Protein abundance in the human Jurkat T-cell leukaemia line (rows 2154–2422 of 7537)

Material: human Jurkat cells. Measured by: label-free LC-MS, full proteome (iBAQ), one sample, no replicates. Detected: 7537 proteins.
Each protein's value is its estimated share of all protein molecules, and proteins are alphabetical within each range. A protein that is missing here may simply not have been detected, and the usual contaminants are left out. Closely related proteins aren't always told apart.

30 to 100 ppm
gene_name,accession,protein
AAR2,Q9Y312,Protein AAR2 homolog
AARS2,Q5JTZ9,"Alanine--tRNA ligase, mitochondrial"
ABHD10,Q9NUJ1,"Palmitoyl-protein thioesterase ABHD10, mitochondrial"
ACACA,Q13085,Acetyl-CoA carboxylase 1
ACBD3,Q9H3P7,Golgi resident protein GCP60
ACTMAP,Q5BKX5,Actin maturation protease
ADNP,Q9H2P0,Activity-dependent neuroprotector homeobox protein
AGO2,Q9UKV8,Protein argonaute-2
AKT1,P31749,RAC-alpha serine/threonine-protein kinase
ALOX5AP,P20292,Arachidonate 5-lipoxygenase-activating protein
APPL1,Q9UKG1,DCC-interacting protein 13-alpha
ARHGAP4,P98171,Rho GTPase-activating protein 4
ARL6IP6,Q8N6S5,ADP-ribosylation factor-like protein 6-interacting protein 6
ARMC6,Q6NXE6,Armadillo repeat-containing protein 6
ARRB1,P49407,Beta-arrestin-1
ASH2L,Q9UBL3,Set1/Ash2 histone methyltransferase complex subunit ASH2
ASMTL,O95671,Probable bifunctional dTTP/UTP pyrophosphatase/methyltransferase protein
ATG4B,Q9Y4P1,Cysteine protease ATG4B
ATP6AP2,O75787,Renin receptor
ATXN3,P54252,Ataxin-3
BABAM2,Q9NXR7,BRISC and BRCA1-A complex member 2
BAG2,O95816,BAG family molecular chaperone regulator 2
BCKDHA,P12694,"2-oxoisovalerate dehydrogenase subunit alpha, mitochondrial"
BCL7A,Q4VC05,B-cell CLL/lymphoma 7 protein family member A
BRCC3,P46736,Lys-63-specific deubiquitinase BRCC36
BRIX1,Q8TDN6,Ribosome biogenesis protein BRX1 homolog
CASP6,P55212,Caspase-6
CBX5,P45973,Chromobox protein homolog 5
CCDC25,Q86WR0,Coiled-coil domain-containing protein 25
CCDC47,Q96A33,PAT complex subunit CCDC47
CCDC93,Q567U6,Coiled-coil domain-containing protein 93
CCND3,P30281,G1/S-specific cyclin-D3
CDC27,P30260,Cell division cycle protein 27 homolog
CELF2,O95319,CUGBP Elav-like family member 2
CETN2,P41208,Centrin-2
CHI3L1,P36222,Chitinase-3-like protein 1
CHMP2B,Q9UQN3,Charged multivesicular body protein 2b
CHMP4A,Q9BY43,Charged multivesicular body protein 4a
CISD3,P0C7P0,"CDGSH iron-sulfur domain-containing protein 3, mitochondrial"
CLEC11A,Q9Y240,C-type lectin domain family 11 member A
CMAS,Q8NFW8,N-acylneuraminate cytidylyltransferase
CPPED1,Q9BRF8,Serine/threonine-protein phosphatase CPPED1
CREB1,P16220,Cyclic AMP-responsive element-binding protein 1
CSTF1,Q05048,Cleavage stimulation factor subunit 1
CTR9,Q6PD62,RNA polymerase-associated protein CTR9 homolog
CTSC,P53634,Dipeptidyl peptidase 1
CTTN,Q14247,Src substrate cortactin
CUEDC2,Q9H467,CUE domain-containing protein 2
CUL2,Q13617,Cullin-2
CWC27,Q6UX04,Spliceosome-associated protein CWC27 homolog
CXorf38,Q8TB03,Uncharacterized protein CXorf38
CYB561,P49447,Transmembrane ascorbate-dependent reductase CYB561
CYBC1,Q9BQA9,Cytochrome b-245 chaperone 1
DBR1,Q9UK59,Lariat debranching enzyme
DCAF16,Q9NXF7,DDB1- and CUL4-associated factor 16
DCTN5,Q9BTE1,Dynactin subunit 5
DDX41,Q9UJV9,Probable ATP-dependent RNA helicase DDX41
DDX47,Q9H0S4,Probable ATP-dependent RNA helicase DDX47
DDX59,Q5T1V6,Probable ATP-dependent RNA helicase DDX59
DLK1,P80370,Protein delta homolog 1
DPF2,Q92785,Zinc finger protein ubi-d4
DTL,Q9NZJ0,Denticleless protein homolog
ECHDC1,Q9NTX5,Ethylmalonyl-CoA decarboxylase
EEA1,Q15075,Early endosome antigen 1
EIF2B5,Q13144,Translation initiation factor eIF2B subunit epsilon
EIPR1,Q53HC9,EARP and GARP complex-interacting protein 1
ELAC2,Q9BQ52,Zinc phosphodiesterase ELAC protein 2
ELOVL5,Q9NYP7,Very long chain fatty acid elongase 5
EMC2,Q15006,ER membrane protein complex subunit 2
EMC6,Q9BV81,ER membrane protein complex subunit 6
EMC8,O43402,ER membrane protein complex subunit 8
EPB41L2,O43491,Band 4.1-like protein 2
EPDR1,Q9UM22,Mammalian ependymin-related protein 1
EPHX2,P34913,Bifunctional epoxide hydrolase 2
EPN1,Q9Y6I3,Epsin-1
FAM50A,Q14320,Protein FAM50A
FAR1,Q8WVX9,Fatty acyl-CoA reductase 1
FBL,P22087,rRNA 2'-O-methyltransferase fibrillarin
FERMT2,Q96AC1,Fermitin family homolog 2
FOXK1,P85037,Forkhead box protein K1
FXN,Q16595,"Frataxin, mitochondrial"
GAA,P10253,Lysosomal alpha-glucosidase
GGPS1,O95749,Geranylgeranyl pyrophosphate synthase
GINS1,Q14691,DNA replication complex GINS protein PSF1
GLB1,P16278,Beta-galactosidase
GMPR2,Q9P2T1,GMP reductase 2
GNAI3,P08754,Guanine nucleotide-binding protein G(i) subunit alpha-3
GNS,P15586,N-acetylglucosamine-6-sulfatase
GOLGA3,Q08378,Golgin subfamily A member 3
GRIPAP1,Q4V328,GRIP1-associated protein 1
GRSF1,Q12849,G-rich sequence factor 1
GTF2E2,P29084,Transcription initiation factor IIE subunit beta
HELLS,Q9NRZ9,Lymphoid-specific helicase
HGH1,Q9BTY7,Protein HGH1 homolog
HOOK3,Q86VS8,Protein Hook homolog 3
HS1BP3,Q53T59,HCLS1-binding protein 3
HSD17B7,P56937,3-keto-steroid reductase/17-beta-hydroxysteroid dehydrogenase 7
HSDL2,Q6YN16,Hydroxysteroid dehydrogenase-like protein 2
HSPA4L,O95757,Heat shock 70 kDa protein 4L
IAH1,Q2TAA2,Isoamyl acetate-hydrolyzing esterase 1 homolog
IDE,P14735,Insulin-degrading enzyme
IKBKG,Q9Y6K9,NF-kappa-B essential modulator
IRGQ,Q8WZA9,Immunity-related GTPase family Q protein
KIF11,P52732,Kinesin-like protein KIF11
LACTB2,Q53H82,Endoribonuclease LACTB2
LBR,Q14739,Delta(14)-sterol reductase LBR
LMAN2,Q12907,Vesicular integral-membrane protein VIP36
LRPAP1,P30533,Alpha-2-macroglobulin receptor-associated protein
LRRC20,Q8TCA0,Leucine-rich repeat-containing protein 20
LRRC57,Q8N9N7,Leucine-rich repeat-containing protein 57
MAP1S,Q66K74,Microtubule-associated protein 1S
MAPKAPK3,Q16644,MAP kinase-activated protein kinase 3
MAPT,P10636,Microtubule-associated protein tau
MARCHF5,Q9NX47,E3 ubiquitin-protein ligase MARCHF5
MECR,Q9BV79,"Enoyl-[acyl-carrier-protein] reductase, mitochondrial"
MED22,Q15528,Mediator of RNA polymerase II transcription subunit 22
METTL1,Q9UBP6,tRNA (guanine-N(7)-)-methyltransferase
MICOS13,Q5XKP0,MICOS complex subunit MIC13
MIS12,Q9H081,Protein MIS12 homolog
MLEC,Q14165,Malectin
MLF2,Q15773,Myeloid leukemia factor 2
MMAB,Q96EY8,Corrinoid adenosyltransferase MMAB
MMS19,Q96T76,MMS19 nucleotide excision repair protein homolog
MPG,P29372,DNA-3-methyladenine glycosylase
MRI1,Q9BV20,Methylthioribose-1-phosphate isomerase
MRPL15,Q9P015,Large ribosomal subunit protein uL15m
MRPL22,Q9NWU5,Large ribosomal subunit protein uL22m
MRPL38,Q96DV4,Large ribosomal subunit protein mL38
MRPL45,Q9BRJ2,Large ribosomal subunit protein mL45
MRPS17,Q9Y2R5,Small ribosomal subunit protein uS17m
MRPS18B,Q9Y676,Small ribosomal subunit protein mS40
MRPS5,P82675,Small ribosomal subunit protein uS5m
MRTO4,Q9UKD2,mRNA turnover protein 4 homolog
MT-CO2,P00403,Cytochrome c oxidase subunit 2
MVD,P53602,Diphosphomevalonate decarboxylase
NCBP2,P52298,Nuclear cap-binding protein subunit 2
NCK1,P16333,SH2/SH3 adapter protein NCK1
NDUFA8,P51970,NADH dehydrogenase [ubiquinone] 1 alpha subcomplex subunit 8
NDUFAF2,Q8N183,NADH dehydrogenase [ubiquinone] 1 alpha subcomplex assembly factor 2
NDUFAF3,Q9BU61,NADH dehydrogenase [ubiquinone] 1 alpha subcomplex assembly factor 3
NDUFS1,P28331,"NADH-ubiquinone oxidoreductase 75 kDa subunit, mitochondrial"
NEDD1,Q8NHV4,Protein NEDD1
NEDD8-MDP1,E9PL57,Magnesium-dependent phosphatase 1
NELFE,P18615,Negative elongation factor E
NFKB2,Q00653,Nuclear factor NF-kappa-B p100 subunit
NFS1,Q9Y697,Cysteine desulfurase
NFYC,Q13952,Nuclear transcription factor Y subunit gamma
NLN,Q9BYT8,"Neurolysin, mitochondrial"
NMI,Q13287,N-myc-interactor
NPTN,Q9Y639,Neuroplastin
NRF1,Q16656,Nuclear respiratory factor 1
NSUN5,Q96P11,28S rRNA (cytosine-C(5))-methyltransferase
NT5DC1,Q5TFE4,5'-nucleotidase domain-containing protein 1
NT5DC2,Q9H857,5'-nucleotidase domain-containing protein 2
NUP153,P49790,Nuclear pore complex protein Nup153
NUP54,Q7Z3B4,Nucleoporin p54
NXF1,Q9UBU9,Nuclear RNA export factor 1
OAS3,Q9Y6K5,2'-5'-oligoadenylate synthase 3
OTUD6B,Q8N6M0,Deubiquitinase OTUD6B
OTULIN,Q96BN8,Ubiquitin thioesterase otulin
PARN,O95453,Poly(A)-specific ribonuclease PARN
PATL1,Q86TB9,Protein PAT1 homolog 1
PBDC1,Q9BVG4,Protein PBDC1
PBRM1,Q86U86,Protein polybromo-1
PCBD1,P61457,Pterin-4-alpha-carbinolamine dehydratase
PCBD2,Q9H0N5,Pterin-4-alpha-carbinolamine dehydratase 2
PDHX,O00330,"Pyruvate dehydrogenase protein X component, mitochondrial"
PFKM,P08237,"ATP-dependent 6-phosphofructokinase, muscle type"
PITHD1,Q9GZP4,PITH domain-containing protein 1
PLBD2,Q8NHP8,Putative phospholipase B-like 2
PMM2,O15305,Phosphomannomutase 2
PNKP,Q96T60,Bifunctional polynucleotide phosphatase/kinase
PNPO,Q9NVS9,Pyridoxine-5'-phosphate oxidase
POR,P16435,NADPH--cytochrome P450 reductase
POU2F1,P14859,"POU domain, class 2, transcription factor 1"
PPIG,Q13427,Peptidyl-prolyl cis-trans isomerase G
PPIL3,Q9H2H8,Peptidyl-prolyl cis-trans isomerase-like 3
PPP1R18,Q6NYC8,Phostensin
PPP2R5A,Q15172,Serine/threonine-protein phosphatase 2A 56 kDa regulatory subunit alpha isoform
PPP3CA,Q08209,Protein phosphatase 3 catalytic subunit alpha
PRKRIP1,Q9H875,PRKR-interacting protein 1
PRMT3,O60678,Protein arginine N-methyltransferase 3
PRRC2C,Q9Y520,Protein PRRC2C
PSAP,P07602,Prosaposin
PTGES2,Q9H7Z7,Prostaglandin E synthase 2
PTPN1,P18031,Tyrosine-protein phosphatase non-receptor type 1
PTPN2,P17706,Tyrosine-protein phosphatase non-receptor type 2
PUDP,Q08623,Pseudouridine-5'-phosphatase
PUM1,Q14671,Pumilio homolog 1
PURB,Q96QR8,Transcriptional regulator protein Pur-beta
PUS7,Q96PZ0,Pseudouridylate synthase 7 homolog
RAB21,Q9UL25,Ras-related protein Rab-21
RABGGTA,Q92696,Geranylgeranyl transferase type-2 subunit alpha
RACGAP1,Q9H0H5,Rac GTPase-activating protein 1
RALB,P11234,Ras-related protein Ral-B
RANBP9,Q96S59,Ran-binding protein 9
RAP1GAP2,Q684P5,Rap1 GTPase-activating protein 2
RBBP5,Q15291,Retinoblastoma-binding protein 5
RBM22,Q9NW64,Pre-mRNA-splicing factor RBM22
RCSD1,Q6JBY9,CapZ-interacting protein
REXO2,Q9Y3B8,"Oligoribonuclease, mitochondrial"
RFLNB,Q8N5W9,Refilin-B
RHOT1,Q8IXI2,Mitochondrial Rho GTPase 1
RIC8A,Q9NPQ8,Chaperone Ric-8A
RNMT,O43148,mRNA cap guanine-N(7) methyltransferase
RP2,O75695,Protein XRP2
RPAP3,Q9H6T3,RNA polymerase II-associated protein 3
RPS4Y1,P22090,"Small ribosomal subunit protein eS4, Y isoform 1"
RPS6KA3,P51812,Ribosomal protein S6 kinase alpha-3
RPS6KB1,P23443,Ribosomal protein S6 kinase beta-1
RTN1,Q16799,Reticulon-1
RUNX1,Q01196,Runt-related transcription factor 1
SARS2,M0R259,serine--tRNA ligase
SCPEP1,Q9HB40,Retinoid-inducible serine carboxypeptidase
SEC16A,O15027,Protein transport protein Sec16A
SEC24B,O95487,Protein transport protein Sec24B
SIRT5,Q9NXA8,"NAD-dependent protein deacylase sirtuin-5, mitochondrial"
SLAIN2,Q9P270,SLAIN motif-containing protein 2
SLC25A22,Q9H936,Mitochondrial glutamate carrier 1
SLFN5,Q08AF3,Schlafen family member 5
SLK,Q9H2G2,STE20-like serine/threonine-protein kinase
SMARCD1,Q96GM5,SWI/SNF-related matrix-associated actin-dependent regulator of chromatin subfamily D member 1
SMG9,Q9H0W8,Nonsense-mediated mRNA decay factor SMG9
SMYD3,Q9H7B4,Histone-lysine N-methyltransferase SMYD3
SMYD5,Q6GMV2,Protein-lysine N-trimethyltransferase SMYD5
SNAP23,O00161,Synaptosomal-associated protein 23
SNAPIN,O95295,SNARE-associated protein Snapin
SPC24,K7EJH0,Kinetochore protein Spc24
SRRM1,Q8IYB3,Serine/arginine repetitive matrix protein 1
SS18L1,O75177,Calcium-responsive transactivator
SSR3,Q9UNL2,Translocon-associated protein subunit gamma
STAU2,Q9NUL3,Double-stranded RNA-binding protein Staufen homolog 2
STX6,O43752,Syntaxin-6
TAF12,Q16514,Transcription initiation factor TFIID subunit 12
TAF6,P49848,Transcription initiation factor TFIID subunit 6
TAL1,P17542,T-cell acute lymphocytic leukemia protein 1
TAOK3,Q9H2K8,Serine/threonine-protein kinase TAO3
TBL2,Q9Y4P3,Transducin beta-like protein 2
THEMIS,Q8N1K5,Protein THEMIS
THOC5,Q13769,THO complex subunit 5
TMED1,Q13445,Transmembrane emp24 domain-containing protein 1
TMEM214,Q6NUQ4,Transmembrane protein 214
TMEM43,Q9BTV4,Transmembrane protein 43
TRA2A,Q13595,Transformer-2 protein homolog alpha
TRAPPC5,Q8IUR0,Trafficking protein particle complex subunit 5
TRIM33,Q9UPN9,E3 ubiquitin-protein ligase TRIM33
TRNT1,Q96Q11,"CCA tRNA nucleotidyltransferase 1, mitochondrial"
TTC33,Q6PID6,Tetratricopeptide repeat protein 33
TUBB3,Q13509,Tubulin beta-3 chain
TUBGCP2,Q9BSJ2,Gamma-tubulin complex component 2
TWF1,Q12792,Twinfilin-1
UBA3,Q8TBC4,NEDD8-activating enzyme E1 catalytic subunit
UBA5,Q9GZZ9,Ubiquitin-like modifier-activating enzyme 5
UBR7,Q8N806,Putative E3 ubiquitin-protein ligase UBR7
UPF3B,Q9BZI7,Regulator of nonsense transcripts 3B
UQCC1,Q9NVA1,Ubiquinol-cytochrome c reductase complex assembly factor 1
USF2,Q15853,Upstream stimulatory factor 2
USP47,Q96K76,Ubiquitin carboxyl-terminal hydrolase 47
VKORC1L1,Q8N0U8,Vitamin K epoxide reductase complex subunit 1-like protein 1
VPS33B,Q9H267,Vacuolar protein sorting-associated protein 33B
VPS37C,A5D8V6,Vacuolar protein sorting-associated protein 37C
VPS53,Q5VIR6,Vacuolar protein sorting-associated protein 53 homolog
WASH3P/WASH2P/WASHC1,C4AMC7,Putative WAS protein family homolog 3
YBX2,Q9Y2T7,Y-box-binding protein 2
ZC3H6,P61129,Zinc finger CCCH domain-containing protein 6
ZC3HAV1L,Q96H79,Zinc finger CCCH-type antiviral protein 1-like
ZFP91,Q96JP5,E3 ubiquitin-protein ligase ZFP91
ZW10,O43264,Centromere/kinetochore protein zw10 homolog
ZWINT,O95229,Outer kinetochore KNL1 complex subunit ZWINT